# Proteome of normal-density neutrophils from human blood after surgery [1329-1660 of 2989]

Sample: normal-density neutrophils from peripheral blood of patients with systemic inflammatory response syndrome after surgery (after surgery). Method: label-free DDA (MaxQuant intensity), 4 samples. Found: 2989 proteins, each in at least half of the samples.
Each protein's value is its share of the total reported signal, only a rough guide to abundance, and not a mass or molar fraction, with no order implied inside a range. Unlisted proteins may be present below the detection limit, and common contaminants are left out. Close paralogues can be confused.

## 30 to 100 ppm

| Symbol | Description |
| --- | --- |
| ABHD14B | Putative protein-lysine deacylase ABHD14B |
| ABI1 | Abl interactor 1 |
| ACAA1 | 3-ketoacyl-CoA thiolase, peroxisomal |
| ACAT2 | Acetyl-CoA acetyltransferase, cytosolic |
| ACIN1 | Apoptotic chromatin condensation inducer in the nucleus |
| ACP1 | Low molecular weight phosphotyrosine protein phosphatase |
| ACTL6A | Actin-like protein 6A |
| ADA | Adenosine deaminase |
| ADGRE3 | Adhesion G protein-coupled receptor E3 |
| ADISSP | Adipose-secreted signaling protein |
| AGA | N(4)-(beta-N-acetylglucosaminyl)-L-asparaginase |
| ALDH3A2 | Aldehyde dehydrogenase family 3 member A2 |
| ALDH4A1 | Delta-1-pyrroline-5-carboxylate dehydrogenase, mitochondrial |
| ANKRD22 | Ankyrin repeat domain-containing protein 22 |
| AP2M1 | AP-2 complex subunit mu |
| AP2S1 | AP-2 complex subunit sigma |
| ARAF | Serine/threonine-protein kinase A-Raf |
| ARF5 | ADP-ribosylation factor 5 |
| ARHGAP15 | Rho GTPase-activating protein 15 |
| ARHGAP30 | Rho GTPase-activating protein 30 |
| ARMT1 | Damage-control phosphatase ARMT1 |
| ARRB1 | Beta-arrestin-1 |
| ATOX1 | Copper transport protein ATOX1 |
| ATP11A | Phospholipid-transporting ATPase IH |
| ATP1B3 | Sodium/potassium-transporting ATPase subunit beta-3 |
| ATP2A2 | Sarcoplasmic/endoplasmic reticulum calcium ATPase 2 |
| ATP5F1D | ATP synthase F(1) complex subunit delta, mitochondrial |
| ATP5MG | ATP synthase F(0) complex subunit g, mitochondrial |
| BACC1 | BPTF-associated chromatin complex component 1 |
| BOLA2 | BolA-like protein 2 |
| BUD31 | Protein BUD31 homolog |
| CASP10 | Caspase-10 |
| CBFB | Core-binding factor subunit beta |
| CD300A | CMRF35-like molecule 8 |
| CD48 | CD48 antigen |
| CDIPT | CDP-diacylglycerol--inositol 3-phosphatidyltransferase |
| CDK5RAP3 | CDK5 regulatory subunit-associated protein 3 |
| CDV3 | Protein CDV3 homolog |
| CERT1 | Ceramide transfer protein |
| CHD4 | Chromodomain-helicase-DNA-binding protein 4 |
| CIB1 | Calcium and integrin-binding protein 1 |
| CLEC4D | C-type lectin domain family 4 member D |
| CLEC5A | C-type lectin domain family 5 member A |
| CLIP1 | CAP-Gly domain-containing linker protein 1 |
| CMPK1 | UMP-CMP kinase |
| CNBP | CCHC-type zinc finger nucleic acid binding protein |
| COMMD1 | COMM domain-containing protein 1 |
| COPG2 | Coatomer subunit gamma-2 |
| COPS2 | COP9 signalosome complex subunit 2 |
| CRKL | Crk-like protein |
| CSRP1 | Cysteine and glycine-rich protein 1 |
| CUL2 | Cullin-2 |
| CUL3 | Cullin-3 |
| CUL4B | Cullin-4B |
| CUTA | Protein CutA |
| CXCR2 | C-X-C chemokine receptor type 2 |
| CYB5B | Cytochrome b5 type B |
| CYB5R1 | NADH-cytochrome b5 reductase 1 |
| CYBC1 | Cytochrome b-245 chaperone 1 |
| CYBRD1 | Plasma membrane ascorbate-dependent reductase CYBRD1 |
| CYP4F8 | Cytochrome P450 4F8 |
| CYTH1 | Cytohesin-1 |
| DAD1 | Dolichyl-diphosphooligosaccharide--protein glycosyltransferase subunit DAD1 |
| DAGLB | Diacylglycerol lipase-beta |
| DCTN3 | Dynactin subunit 3 |
| DCTN4 | Dynactin subunit 4 |
| DDRGK1 | DDRGK domain-containing protein 1 |
| DDX42 | ATP-dependent RNA helicase DDX42 |
| DECR1 | 2,4-dienoyl-CoA reductase [(3E)-enoyl-CoA-producing], mitochondrial |
| DEGS1 | Sphingolipid delta(4)-desaturase DES1 |
| DGKA | Diacylglycerol kinase alpha |
| DHCR7 | 7-dehydrocholesterol reductase |
| DHRS1 | Dehydrogenase/reductase SDR family member 1 |
| DHX29 | ATP-dependent RNA helicase DHX29 |
| DKC1 | H/ACA ribonucleoprotein complex subunit DKC1 |
| DNAJA1 | DnaJ homolog subfamily A member 1 |
| DNAJB11 | DnaJ homolog subfamily B member 11 |
| DNAJC9 | DnaJ homolog subfamily C member 9 |
| DOP1B | Protein DOP1B |
| DSTN | Destrin |
| DYNC1I2 | Cytoplasmic dynein 1 intermediate chain 2 |
| DYNLL2 | Dynein light chain 2, cytoplasmic |
| ECHS1 | Enoyl-CoA hydratase, mitochondrial |
| EEA1 | Early endosome antigen 1 |
| EIF6 | Eukaryotic translation initiation factor 6 |
| ELAVL1 | ELAV-like protein 1 |
| ELOB | Elongin-B |
| ENOPH1 | Enolase-phosphatase E1 |
| ENPP4 | Bis(5'-adenosyl)-triphosphatase ENPP4 |
| EPHX1 | Epoxide hydrolase 1 |
| EPS15 | Epidermal growth factor receptor substrate 15 |
| ETFB | Electron transfer flavoprotein subunit beta |
| EXOC3 | Exocyst complex component 3 |
| FAM120A | Constitutive coactivator of PPAR-gamma-like protein 1 |
| FASN | Fatty acid synthase |
| FBL | rRNA 2'-O-methyltransferase fibrillarin |
| FH | Fumarate hydratase, mitochondrial |
| FNTA | Protein farnesyltransferase/geranylgeranyltransferase type-1 subunit alpha |
| GABPA | GA-binding protein alpha chain |
| GAK | Cyclin-G-associated kinase |
| GALK1 | Galactokinase |
| GALK2 | N-acetylgalactosamine kinase |
| GGCT | Gamma-glutamylcyclotransferase |
| GIMAP4 | GTPase IMAP family member 4 |
| GMPR2 | GMP reductase 2 |
| GNG10/DNAJC25 | Guanine nucleotide-binding protein G(I)/G(S)/G(O) subunit gamma-10 |
| GNG5 | Guanine nucleotide-binding protein G(I)/G(S)/G(O) subunit gamma-5 |
| GNG7 | Guanine nucleotide-binding protein G(I)/G(S)/G(O) subunit gamma-7 |
| GRHPR | Glyoxylate reductase/hydroxypyruvate reductase |
| GSDMD | Gasdermin-D |
| GTPBP1 | GTP-binding protein 1 |
| H6PD | GDH/6PGL endoplasmic bifunctional protein |
| HERC4 | Probable E3 ubiquitin-protein ligase HERC4 |
| HGS | Hepatocyte growth factor-regulated tyrosine kinase substrate |
| HIKESHI | Protein Hikeshi |
| HIP1 | Huntingtin-interacting protein 1 |
| HK2 | Hexokinase-2 |
| HLA-E | HLA class I histocompatibility antigen, alpha chain E |
| HNRNPDL | Heterogeneous nuclear ribonucleoprotein D-like |
| HSDL2 | Hydroxysteroid dehydrogenase-like protein 2 |
| HUWE1 | E3 ubiquitin-protein ligase HUWE1 |
| IGHG1 | Immunoglobulin heavy constant gamma 1 |
| IRAG2 | Inositol 1,4,5-triphosphate receptor associated 2 |
| IRAK3 | Interleukin-1 receptor-associated kinase 3 |
| ITGAX | Integrin alpha-X |
| JPT1 | Jupiter microtubule associated homolog 1 |
| KARS1 | Lysine--tRNA ligase |
| LILRA2 | Leukocyte immunoglobulin-like receptor subfamily A member 2 |
| LMNA | Prelamin-A/C |
| LSM8 | U6 snRNA-associated Sm-like protein LSm8 |
| MAP3K2/MAP3K3 | Mitogen-activated protein kinase kinase kinase 2 |
| MBOAT2 | Membrane-bound glycerophospholipid O-acyltransferase 2 |
| MGST1 | Microsomal glutathione S-transferase 1 |
| MIA2 | Melanoma inhibitory activity protein 2 |
| MIEN1 | Migration and invasion enhancer 1 |
| MLEC | Malectin |
| MLKL | Mixed lineage kinase domain-like protein |
| MPDU1 | Mannose-P-dolichol utilization defect 1 protein |
| MTA2 | Metastasis-associated protein MTA2 |
| MTCH2 | Mitochondrial carrier homolog 2 |
| MYO5A | Unconventional myosin-Va |
| NAA15 | N-alpha-acetyltransferase 15, NatA auxiliary subunit |
| NADSYN1 | Glutamine-dependent NAD(+) synthetase |
| NAP1L4 | Nucleosome assembly protein 1-like 4 |
| NCBP1 | Nuclear cap-binding protein subunit 1 |
| NCLN | BOS complex subunit NCLN |
| NDRG1 | Protein NDRG1 |
| NLRX1 | NLR family member X1 |
| NMT1 | Glycylpeptide N-tetradecanoyltransferase 1 |
| NOP56 | Nucleolar protein 56 |
| NOP58 | Nucleolar protein 58 |
| NUMB | Protein numb homolog |
| NUP155 | Nuclear pore complex protein Nup155 |
| NUP205 | Nuclear pore complex protein Nup205 |
| NUP50 | Nuclear pore complex protein Nup50 |
| NUP54 | Nucleoporin p54 |
| NUP93 | Nuclear pore complex protein Nup93 |
| OSCAR | Osteoclast-associated immunoglobulin-like receptor |
| OTULINL | Inactive ubiquitin thioesterase OTULINL |
| P2RY13 | P2Y purinoceptor 13 |
| PAPSS1 | Bifunctional 3'-phosphoadenosine 5'-phosphosulfate synthase 1 |
| PCNA | Proliferating cell nuclear antigen |
| PCYOX1 | Prenylcysteine oxidase 1 |
| PDLIM7 | PDZ and LIM domain protein 7 |
| PEF1 | Peflin |
| PGP | Glycerol-3-phosphate phosphatase |
| PHGDH | D-3-phosphoglycerate dehydrogenase |
| PHKA2 | Phosphorylase b kinase regulatory subunit alpha, liver isoform |
| PHKB | Phosphorylase b kinase regulatory subunit beta |
| PHPT1 | 14 kDa phosphohistidine phosphatase |
| PIN4 | Peptidyl-prolyl cis-trans isomerase NIMA-interacting 4 |
| PNN | Pinin |
| PPCS | Phosphopantothenate--cysteine ligase |
| PPP1R18 | Phostensin |
| PPP2R5C | Serine/threonine-protein phosphatase 2A 56 kDa regulatory subunit gamma isoform |
| PPP6R3 | Serine/threonine-protein phosphatase 6 regulatory subunit 3 |
| PRPSAP1 | Phosphoribosyl pyrophosphate synthase-associated protein 1 |
| PSMB10 | Proteasome subunit beta type-10 |
| PSMD7 | 26S proteasome non-ATPase regulatory subunit 7 |
| PSPC1 | Paraspeckle component 1 |
| PTP4A2/PTP4A1 | Protein tyrosine phosphatase type IVA 2 |
| PTPRE | Receptor-type tyrosine-protein phosphatase epsilon |
| PYGB | Glycogen phosphorylase, brain form |
| QDPR | Dihydropteridine reductase |
| RAB43 | Ras-related protein Rab-43 |
| RANGAP1 | Ran GTPase-activating protein 1 |
| RBM14 | RNA-binding protein 14 |
| RBM39 | RNA-binding protein 39 |
| REEP5 | Receptor expression-enhancing protein 5 |
| RGS19 | Regulator of G-protein signaling 19 |
| RIN3 | Ras and Rab interactor 3 |
| RMDN1 | Regulator of microtubule dynamics protein 1 |
| RNPS1 | RNA-binding protein with serine-rich domain 1 |
| RPA2 | Replication protein A 32 kDa subunit |
| RPA3 | Replication protein A 14 kDa subunit |
| RPL13A/RPL13AP3 | Large ribosomal subunit protein uL13 |
| RPL21 | Large ribosomal subunit protein eL21 |
| RPL24 | Large ribosomal subunit protein eL24 |
| RPL26L1/RPL26 | Ribosomal protein uL24-like |
| RPL30 | Large ribosomal subunit protein eL30 |
| RPL32 | Large ribosomal subunit protein eL32 |
| RPL35 | Large ribosomal subunit protein uL29 |
| RPL9 | Large ribosomal subunit protein uL6 |
| RPLP1 | Large ribosomal subunit protein P1 |
| RPRD1B | Regulation of nuclear pre-mRNA domain-containing protein 1B |
| RPS15 | Small ribosomal subunit protein uS19 |
| RPS23 | Small ribosomal subunit protein uS12 |
| RPS5 | Small ribosomal subunit protein uS7 |
| SAMHD1 | Deoxynucleoside triphosphate triphosphohydrolase SAMHD1 |
| SEC16A | Protein transport protein Sec16A |
| SEC23B | Protein transport protein Sec23B |
| SELL | L-selectin |
| SF3A2 | Splicing factor 3A subunit 2 |
| SF3A3 | Splicing factor 3A subunit 3 |
| SF3B6 | Splicing factor 3B subunit 6 |
| SGTA | Small glutamine-rich tetratricopeptide repeat-containing protein alpha |
| SH3GL1 | Endophilin-A2 |
| SHMT1 | Serine hydroxymethyltransferase, cytosolic |
| SIGLEC9 | Sialic acid-binding Ig-like lectin 9 |
| SLC25A1 | Tricarboxylate transport protein, mitochondrial |
| SLC25A20 | Mitochondrial carnitine/acylcarnitine carrier protein |
| SMU1 | WD40 repeat-containing protein SMU1 |
| SNRNP40 | U5 small nuclear ribonucleoprotein 40 kDa protein |
| SNRNP70 | U1 small nuclear ribonucleoprotein 70 kDa |
| SNRPA1 | U2 small nuclear ribonucleoprotein A' |
| SNRPE | Small nuclear ribonucleoprotein E |
| SNX18 | Sorting nexin-18 |
| SNX5 | Sorting nexin-5 |
| SP100 | Nuclear autoantigen Sp-100 |
| SPCS2 | Signal peptidase complex subunit 2 |
| SPCS3 | Signal peptidase complex subunit 3 |
| SRGN | Serglycin |
| SRP68 | Signal recognition particle subunit SRP68 |
| SSBP1 | Single-stranded DNA-binding protein, mitochondrial |
| STBD1 | Starch-binding domain-containing protein 1 |
| STIM1 | Stromal interaction molecule 1 |
| STX11 | Syntaxin-11 |
| STXBP3 | Syntaxin-binding protein 3 |
| STXBP5 | Syntaxin-binding protein 5 |
| SUCLA2 | Succinate--CoA ligase [ADP-forming] subunit beta, mitochondrial |
| SYNGR2 | Synaptogyrin-2 |
| SYNJ1 | Synaptojanin-1 |
| TAP2 | Antigen peptide transporter 2 |
| TBC1D10C | Carabin |
| TFAM | Transcription factor A, mitochondrial |
| THYN1 | Thymocyte nuclear protein 1 |
| TIAL1 | Nucleolysin TIAR |
| TIPRL | TIP41-like protein |
| TMCO1 | Calcium load-activated calcium channel |
| TMED2 | Transmembrane emp24 domain-containing protein 2 |
| TMED5 | Transmembrane emp24 domain-containing protein 5 |
| TMEM33 | Transmembrane protein 33 |
| TMEM63A | Mechanosensitive cation channel TMEM63A |
| TNFAIP2 | Tumor necrosis factor alpha-induced protein 2 |
| TPM1 | Tropomyosin alpha-1 chain |
| TPM4 | Tropomyosin alpha-4 chain |
| TRAPPC3 | Trafficking protein particle complex subunit 3 |
| TRIM26 | Tripartite motif-containing protein 26 |
| TRIM28 | Transcription intermediary factor 1-beta |
| TSG101 | Tumor susceptibility gene 101 protein |
| TSTD1 | Thiosulfate:glutathione sulfurtransferase |
| TUBGCP3 | Gamma-tubulin complex component 3 |
| TXNDC12 | Thioredoxin domain-containing protein 12 |
| TXNDC17 | Thioredoxin domain-containing protein 17 |
| UBA5 | Ubiquitin-like modifier-activating enzyme 5 |
| UBE2K | Ubiquitin-conjugating enzyme E2 K |
| UBE2V1 | Ubiquitin-conjugating enzyme E2 variant 1 |
| UFC1 | Ubiquitin-fold modifier-conjugating enzyme 1 |
| UNC45A | Protein unc-45 homolog A |
| USP3 | Ubiquitin carboxyl-terminal hydrolase 3 |
| USP4 | Ubiquitin carboxyl-terminal hydrolase 4 |
| VAMP3/VAMP2 | Vesicle-associated membrane protein 3 |
| VAPA | Vesicle-associated membrane protein-associated protein A |
| VPS33A | Vacuolar protein sorting-associated protein 33A |
| VPS35L | VPS35 endosomal protein-sorting factor-like |
| VTA1 | Vacuolar protein sorting-associated protein VTA1 homolog |
| YY1 | Transcriptional repressor protein YY1 |
| ZC3HAV1 | Zinc finger CCCH-type antiviral protein 1 |
| ZMPSTE24 | CAAX prenyl protease 1 homolog |

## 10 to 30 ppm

| Gene | Protein |
| --- | --- |
| AGAP2 | Arf-GAP with GTPase, ANK repeat and PH domain-containing protein 2 |
| AGO1/AGO3/AGO4 | Protein argonaute-1 |
| BLMH | Bleomycin hydrolase |
| BNIP2 | BCL2/adenovirus E1B 19 kDa protein-interacting protein 2 |
| CASP4 | Caspase-4 |
| CCAR1 | Cell division cycle and apoptosis regulator protein 1 |
| CD300LF | CMRF35-like molecule 1 |
| CD33 | Myeloid cell surface antigen CD33 |
| CDKN2AIP | CDKN2A-interacting protein |
| CHMP6 | Charged multivesicular body protein 6 |
| COMMD4 | COMM domain-containing protein 4 |
| CPSF6 | Cleavage and polyadenylation specificity factor subunit 6 |
| CREG1 | Protein CREG1 |
| CTBP1 | C-terminal-binding protein 1 |
| CWC22 | Pre-mRNA-splicing factor CWC22 homolog |
| DOK1 | Docking protein 1 |
| EIF3D | Eukaryotic translation initiation factor 3 subunit D |
| EIF4G1 | Eukaryotic translation initiation factor 4 gamma 1 |
| EXOC4 | Exocyst complex component 4 |
| FAM98B | Protein FAM98B |
| FYB1 | FYN-binding protein 1 |
| GAA | Lysosomal alpha-glucosidase |
| GALNS | N-acetylgalactosamine-6-sulfatase |
| GAPVD1 | GTPase-activating protein and VPS9 domain-containing protein 1 |
| GLIPR1 | Glioma pathogenesis-related protein 1 |
| GMFB | Glia maturation factor beta |
| GPS1 | COP9 signalosome complex subunit 1 |
| GSPT1/GSPT2 | Eukaryotic peptide chain release factor GTP-binding subunit ERF3A |
| HNRNPLL | Heterogeneous nuclear ribonucleoprotein L-like |
| HPCAL1/HPCA | Hippocalcin-like protein 1 |
| IL18 | Interleukin-18 |
| INPP1 | Inositol polyphosphate 1-phosphatase |
| LONP1 | Lon protease homolog, mitochondrial |
| LST1 | Leukocyte-specific transcript 1 protein |
| MARK2 | Serine/threonine-protein kinase MARK2 |
| MECP2 | Methyl-CpG-binding protein 2 |
| PEAK3 | Protein PEAK3 |
| PPP6C | Serine/threonine-protein phosphatase 6 catalytic subunit |
| PSMB7 | Proteasome subunit beta type-7 |
| PSMB9 | Proteasome subunit beta type-9 |
| PSMD14 | 26S proteasome non-ATPase regulatory subunit 14 |
| RPL37A/RPL37AP8 | Large ribosomal subunit protein eL43 |
| RUFY1 | RUN and FYVE domain-containing protein 1 |
| SART3 | Spliceosome associated factor 3, U4/U6 recycling protein |
| SLC44A1 | Choline transporter-like protein 1 |
| SMAP2 | Stromal membrane-associated protein 2 |
| SMARCA2/SMARCA4 | SWI/SNF-related matrix-associated actin-dependent regulator of chromatin subfamily A member 2 |
| SNAPIN | SNARE-associated protein Snapin |
| SRA1 | Steroid receptor RNA activator 1 |
| SRPK1 | SRSF protein kinase 1 |
| TRADD | Tumor necrosis factor receptor type 1-associated DEATH domain protein |
| TRIM21 | E3 ubiquitin-protein ligase TRIM21 |
| U2AF1/U2AF1L4 | Splicing factor U2AF 35 kDa subunit |